**Mitochondrial ribosomal protein L12 (MRPL12), Equus caballus**

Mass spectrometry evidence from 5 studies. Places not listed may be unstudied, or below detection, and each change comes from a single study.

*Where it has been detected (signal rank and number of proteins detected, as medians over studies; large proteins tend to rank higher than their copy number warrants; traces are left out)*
* right ventricle: no. 690 of 4600 (1 study)
* left ventricle: no. 710 of 3600 (2 studies, 620 to 800)
* right atrium: no. 880 of 3900 (2 studies, 820 to 950)
* superficial digital flexor tendon: no. 1200 of 4600 (1 study)
* left atrium: no. 1100 of 3100 (3 studies, 800 to 1200)
* myofibroblasts: no. 1100 of 3200 (1 study)
* deep digital flexor tendon: no. 1300 of 3900 (1 study)
* common digital extensor tendon: no. 1400 of 3800 (1 study)